## Lipids in aerial parts of Arabidopsis thaliana Col-0 (negative-ion LC-MS)

Whole aerial parts of soil-grown Arabidopsis thaliana Col-0 plants were harvested after seven weeks, freeze-dried and milled. Lipids were extracted with methyl tert-butyl ether and methanol. They were separated by reversed-phase liquid chromatography and detected by quadrupole time-of-flight mass spectrometry in negative-ion mode. Lipids were annotated with MS-DIAL 4, a software lipid atlas that uses retention time and fragmentation spectra.

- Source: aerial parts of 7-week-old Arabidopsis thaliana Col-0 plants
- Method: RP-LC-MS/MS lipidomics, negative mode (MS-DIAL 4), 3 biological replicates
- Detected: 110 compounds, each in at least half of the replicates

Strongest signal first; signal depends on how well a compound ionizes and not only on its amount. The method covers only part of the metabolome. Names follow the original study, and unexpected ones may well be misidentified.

- MGDG 16:3_18:3
- MGDG 18:3_18:3
- PC 16:0_18:2
- DGDG 18:3_18:3
- PE 16:0_18:2
- SQDG 18:3_18:3
- PG 16:0_18:3
- PC 16:0_18:3
- PG 16:1_18:3
- DGDG 16:3_18:3
- DGDG 16:0_18:3
- PE 16:0_18:3
- PE 18:2_18:3
- HexCer 18:1;O3/24:1;O
- PC 18:2_18:3
- SQDG 16:0_16:0
- PE 18:2_18:2
- DGDG 16:0_18:2
- SQDG 18:2_18:3
- PE 18:3_18:3
- PE 18:1_18:2
- AHexSIS 16:0
- SQDG 16:0_18:3
- PC 18:2_18:2
- PC 18:3_18:3
- PE 18:0_18:2
- MGDG 18:2_18:3
- PG 16:0_18:2
- FA 18:2
- FA 18:3
- SQDG 16:0_18:2
- DGDG 16:2_18:3
- MGDG 16:0_18:3
- HexCer 18:1;O3/26:0;O
- HexCer 18:1;O3/16:0;O
- PC 18:1_18:2
- PG 16:0_18:1
- DGDG 18:2_18:3
- HexCer 18:1;O3/22:0;O
- DGDG 16:0_18:1
- MGDG 16:0_18:2
- PG 16:0_18:0
- MGDG 16:0_18:1
- AHexSIS 18:3
- HexCer 18:1;O3/24:0;O
- PG 16:0_16:1
- AHexSIS 18:2
- PE 24:0_18:2
- MGDG 16:1_18:3
- PI 16:0_18:2
- Cer-AP t18:1/24:0+O
- PC 18:0_18:3
- HexCer 22:0;O2/12:1;O
- PC 18:0_18:2
- PC 16:0_18:1
- PI 16:0_18:3
- PA-Me 16:0_18:3
- PA-Me 18:2_18:3
- PA-Me 16:0_18:2
- PG 16:0_16:0
- MGDG 18:2_18:2
- FA 16:3
- PE 22:0_18:2
- Cer-NP t18:1/24:0
- AHexSTS 16:0
- HexCer 18:1;O3/28:0;O
- FA 16:0
- PG 18:3_18:3
- PE 18:0_18:0
- SQDG 16:3_18:3
- PE 20:0_18:2
- PA-Me 18:3_18:3
- FA 18:1
- Cer-NP t18:1/26:0
- DGDG 18:0_18:3
- PI 18:2_18:3
- Cer-AP t18:1/26:0+O
- PG 18:0_16:1
- PA-Me 18:2_18:2
- DGDG 18:1_18:3
- FA 24:0
- FA 20:1
- DGDG 16:1_18:3
- AHexSIS 18:0
- FA 18:0
- FA 26:0
- MGDG 18:1_18:2
- PG 18:3_18:4
- SQDG 18:1_18:3
- Cer-AP t18:0/24:0+O
- SQDG 18:0_18:3
- PE 20:1_18:2
- PI 18:0_18:2
- PE 20:0_18:3
- Cer-NP t18:0/24:0
- HexCer 18:1;O3/20:0;O
- Cer-AP t18:1/25:0+O
- Cer-AP t18:1/22:0+O
- PC 18:0_18:1
- Cer-AP t18:1/23:0+O
- DGDG 18:0_18:2
- SQDG 17:0_18:3
- SQDG 15:0_18:3
- PI 18:1_18:3
- LPE 18:2
- DGDG 17:0_18:3
- SQDG 18:0_18:2
- FA 20:2
- PC 20:0_18:2
- PI 16:0_18:1

Chloroplast membrane lipids lead the list: MGDG, DGDG, SQDG and PG. Among them, MGDG 16:3_18:3 is the single most intense species, as expected in Arabidopsis, a '16:3 plant' that makes galactolipids partly through the plastid (prokaryotic) pathway. Signal intensities are not directly comparable between lipid classes because they ionize differently, and the phosphatidic acid methyl esters (PA-Me) may partly arise from methanol during extraction.